# Organelle assignments of proteins in human fibroblasts 96 hours after cytomegalovirus infection [1-182 of 1279]

Human fibroblasts were infected with human cytomegalovirus and harvested 96 hours later, late in the replication cycle when host organelles are extensively remodelled to form the viral assembly compartment. Subcellular fractions were separated on density gradients, and proteins were assigned to compartments by comparing their profiles with those of organelle markers.

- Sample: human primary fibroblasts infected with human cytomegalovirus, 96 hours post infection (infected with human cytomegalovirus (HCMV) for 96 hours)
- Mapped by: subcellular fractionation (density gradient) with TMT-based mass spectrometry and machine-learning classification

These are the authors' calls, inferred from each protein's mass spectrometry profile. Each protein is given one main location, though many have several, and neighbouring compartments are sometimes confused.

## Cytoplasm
Actin, cytoplasmic 2 (ACTG1); Alpha-actinin-1 (ACTN1); Alpha-actinin-4 (ACTN4); Actin-related protein 2 (ACTR2); Actin-related protein 3 (ACTR3); Adenosylhomocysteinase (AHCY); Neuroblast differentiation-associated protein AHNAK (AHNAK): UniProt gives nucleus; Fructose-bisphosphate aldolase A (ALDOA); Annexin A1 (ANXA1); Annexin A2 (ANXA2): UniProt gives secreted and extracellular space; Annexin A5 (ANXA5); Annexin A6 (ANXA6); ADP-ribosylation factor 1 (ARF1): UniProt gives Golgi and synapse; Rho GDP-dissociation inhibitor 1 (ARHGDIA); Actin-related protein 2/3 complex subunit 2 (ARPC2); Actin-related protein 2/3 complex subunit 4 (ARPC4); Calcium-binding protein 39 (CAB39); Cullin-associated NEDD8-dissociated protein 1 (CAND1); Adenylyl cyclase-associated protein 1 (CAP1): UniProt gives cell membrane; Calpain-2 catalytic subunit (CAPN2); Calpain small subunit 1 (CAPNS1); F-actin-capping protein subunit alpha-1 (CAPZA1).
T-complex protein 1 subunit beta (CCT2); T-complex protein 1 subunit gamma (CCT3); T-complex protein 1 subunit delta (CCT4); T-complex protein 1 subunit zeta (CCT6A); T-complex protein 1 subunit eta (CCT7); T-complex protein 1 subunit theta (CCT8); CD99 antigen (CD99): UniProt gives membrane; Cadherin-13 (CDH13); CDK5 regulatory subunit-associated protein 3 (CDK5RAP3); Cofilin-1 (CFL1); Charged multivesicular body protein 6 (CHMP6): UniProt gives endomembrane system and endosome membrane; Chloride intracellular channel protein 1 (CLIC1); Chloride intracellular channel protein 4 (CLIC4); Calponin-1 (CNN1); Calponin-2 (CNN2); Calponin-3 (CNN3); Coatomer subunit epsilon (COPE); Coronin-1C (CORO1C); Coactosin-like protein (COTL1); Cysteine-rich protein 2 (CRIP2); Rootletin (CROCC); Cysteine and glycine-rich protein 1 (CSRP1): UniProt gives nucleus.
Cysteine and glycine-rich protein 2 (CSRP2): UniProt gives nucleus; Src substrate cortactin (CTTN); Drebrin (DBN1); Putative hydrolase DDAH2 (DDAH2); Early endosome antigen 1 (EEA1); Elongation factor 1-gamma (EEF1G); Elongation factor 2 (EEF2); EH domain-containing protein 1 (EHD1): UniProt gives recycling endosome membrane and early endosome membrane; EH domain-containing protein 2 (EHD2); EH domain-containing protein 4 (EHD4): UniProt gives early endosome membrane and recycling endosome membrane; Eukaryotic translation initiation factor 2 subunit 2 (EIF2S2); Elongin-B (ELOB): UniProt gives nucleus; Protein enabled homolog (ENAH); Alpha-enolase (ENO1); Band 4.1-like protein 2 (EPB41L2); S-formylglutathione hydrolase (ESD); Ezrin (EZR); Fermitin family homolog 2 (FERMT2); Filamin-C (FLNC); Rab GDP dissociation inhibitor beta (GDI2); PDZ domain-containing protein GIPC1 (GIPC1); Glucose-6-phosphate isomerase (GPI).
Gelsolin (GSN); Adenosine 5'-monophosphoramidase HINT1 (HINT1); Heat shock protein HSP 90-alpha (HSP90AA1); Heat shock protein HSP 90-beta (HSP90AB1); Heat shock 70 kDa protein 4 (HSPA4); Scaffold protein ILK (ILK); Protein jagunal homolog 1 (JAGN1): UniProt gives endoplasmic reticulum; Importin subunit beta-1 (KPNB1); GTPase KRas (KRAS); LIM and SH3 domain protein 1 (LASP1); Galectin-1 (LGALS1); LIM and senescent cell antigen-like-containing domain protein 1 (LIMS1): UniProt gives cell junction and focal adhesion; LIM domain only protein 7 (LMO7); Leucine-rich repeat-containing protein 57 (LRRC57): UniProt gives membrane; Microtubule-associated protein 4 (MAP4); Myristoylated alanine-rich C-kinase substrate (MARCKS); Moesin (MSN); Metallothionein-1X (MT1X); Interferon-induced GTP-binding protein Mx1 (MX1); Protein Niban 2 (NIBAN2); GTPase NRas (NRAS): UniProt gives cell membrane and Golgi; Vesicle-fusing ATPase (NSF).
Nuclear migration protein nudC (NUDC); Protein numb homolog (NUMB): UniProt gives cell membrane and endosome membrane; Oxysterol-binding protein-related protein 3 (OSBPL3); PALM2-AKAP2 fusion protein (PALM2AKAP2): UniProt gives apical cell membrane; PDZ and LIM domain protein 1 (PDLIM1); Profilin-1 (PFN1); Phosphoglycerate mutase 1 (PGAM1); Phosphoglycerate kinase 1 (PGK1); Perilipin-3 (PLIN3); Plastin-3 (PLS3); Inorganic pyrophosphatase (PPA1); Serine/threonine-protein phosphatase PP1-beta catalytic subunit (PPP1CB); Protein phosphatase 1 regulatory subunit 12A (PPP1R12A); Phostensin (PPP1R18); Serine/threonine-protein phosphatase 2B catalytic subunit beta isoform (PPP3CB); Peroxiredoxin-1 (PRDX1); Peroxiredoxin-2 (PRDX2); Peroxiredoxin-6 (PRDX6); cAMP-dependent protein kinase catalytic subunit alpha (PRKACA); Proteasome subunit alpha type-4 (PSMA4); Proteasome subunit alpha type-5 (PSMA5); Proteasome subunit alpha type-7 (PSMA7).
Proteasome subunit beta type-7 (PSMB7); 26S proteasome non-ATPase regulatory subunit 2 (PSMD2); Proteasome activator complex subunit 2 (PSME2); Ras-related protein Rab-13 (RAB13); Ras-related protein Rab-1A (RAB1A); Ras-related protein Rap-1A (RAP1A); Radixin (RDX); Transforming protein RhoA (RHOA); Rho-related GTP-binding protein RhoG (RHOG): UniProt gives cell membrane; Large ribosomal subunit protein eL19 (RPL19); Large ribosomal subunit protein uL23 (RPL23A); Small ribosomal subunit protein eS28 (RPS28); Ribosome-binding protein 1 (RRBP1): UniProt gives endoplasmic reticulum; Protein S100-A10 (S100A10); Protein S100-A11 (S100A11); Protein S100-A6 (S100A6); Sec1 family domain-containing protein 1 (SCFD1); Vesicle-trafficking protein SEC22b (SEC22B): UniProt gives endoplasmic reticulum and Golgi; Selenoprotein K (SELENOK): UniProt gives endoplasmic reticulum and cell membrane; Septin-9 (SEPTIN9); 14-3-3 protein sigma (SFN); Vesicle transport protein SFT2B (SFT2D2): UniProt gives membrane.
SH3 domain-binding glutamic acid-rich-like protein 3 (SH3BGRL3); Staphylococcal nuclease domain-containing protein 1 (SND1); Hsc70-interacting protein (ST13); Transgelin (TAGLN); Transgelin-2 (TAGLN2); TBC1 domain family member 10A (TBC1D10A): UniProt gives cell projection and microvillus; Tubulin-folding cofactor B (TBCB); T-complex protein 1 subunit alpha (TCP1); Tight junction protein 1 (TJP1): UniProt gives cell membrane and cell junction; Talin-1 (TLN1); 182 kDa tankyrase-1-binding protein (TNKS1BP1); Tumor protein p53-inducible protein 11 (TP53I11): UniProt gives membrane; Triosephosphate isomerase (TPI1); Tropomyosin alpha-3 chain (TPM3); Translocating chain-associated membrane protein 1 (TRAM1): UniProt gives endoplasmic reticulum; TRIO and F-actin-binding protein (TRIOBP); Twinfilin-1 (TWF1); Thioredoxin-like protein 1 (TXNL1); Ubiquitin carboxyl-terminal hydrolase isozyme L1 (UCHL1); E3 UFM1-protein ligase 1 (UFL1); Ubiquitin carboxyl-terminal hydrolase 14 (USP14); Ubiquitin carboxyl-terminal hydrolase 5 (USP5).
Vesicle-associated membrane protein 3 (VAMP3): UniProt gives early endosome membrane and recycling endosome membrane; Vesicle-associated membrane protein-associated protein B/C (VAPB): UniProt gives endoplasmic reticulum; Vasodilator-stimulated phosphoprotein (VASP); WD repeat-containing protein 1 (WDR1); 14-3-3 protein beta/alpha (YWHAB); 14-3-3 protein epsilon (YWHAE); 14-3-3 protein gamma (YWHAG); 14-3-3 protein eta (YWHAH); 14-3-3 protein theta (YWHAQ); 14-3-3 protein zeta/delta (YWHAZ); Palmitoyltransferase ZDHHC5 (ZDHHC5): UniProt gives cell membrane and synapse; Zyxin (ZYX).

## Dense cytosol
ATP-citrate synthase (ACLY); Cytoplasmic aconitate hydratase (ACO1); Alcohol dehydrogenase class-3 (ADH5); S-adenosylhomocysteine hydrolase-like protein 1 (AHCYL1); Annexin A11 (ANXA11); Annexin A4 (ANXA4): UniProt gives zymogen granule membrane; Annexin A7 (ANXA7); Adenine phosphoribosyltransferase (APRT); ADP-ribosylation factor 4 (ARF4): UniProt gives Golgi and membrane; Rho GTPase-activating protein 1 (ARHGAP1); ADP-ribosylation factor-like protein 1 (ARL1): UniProt gives Golgi and membrane; Cell migration-inducing and hyaluronan-binding protein (CEMIP); Coatomer subunit alpha (COPA).
Coatomer subunit beta (COPB1); Coatomer subunit beta' (COPB2); Casein kinase II subunit alpha (CSNK2A1): UniProt gives nucleus.

Lysosomal proteins such as cathepsin B, beta-glucuronidase and prosaposin, and peroxisomal proteins such as PEX3, PEX13 and HSD17B4, are assigned as expected. A few assignments, such as the cytosolic glutathione S-transferase GSTM3 in the nuclear class, likely reflect co-sedimentation rather than true location.